# ACIN1 Apoptotic chromatin condensation inducer 1, Canis lupus

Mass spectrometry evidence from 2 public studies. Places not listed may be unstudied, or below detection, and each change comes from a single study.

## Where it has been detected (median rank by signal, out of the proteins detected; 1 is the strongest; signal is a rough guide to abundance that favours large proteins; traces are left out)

• SI-6 cells (Canis lupus familiaris with Influenza A virus): #850 of 1300 (1 study)
• MDCK cells (Canis lupus familiaris with Influenza A virus): #850 of 1300 (1 study)
• endothelial colony-forming cells: #2100 of 7200 (1 study)